Oryza sativa Os07g0573100 Adenylyl-sulfate kinase

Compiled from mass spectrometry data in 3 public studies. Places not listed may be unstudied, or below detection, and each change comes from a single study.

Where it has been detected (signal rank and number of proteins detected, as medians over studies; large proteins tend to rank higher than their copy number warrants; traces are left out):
- seed; rank 1900 of 6000 (1 study)
- leaf; rank 4600 of 7500 (3 studies, 3600 to 5100)

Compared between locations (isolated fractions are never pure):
- seed vs leaf [Oryza sativa]: 3.3x higher (n=3)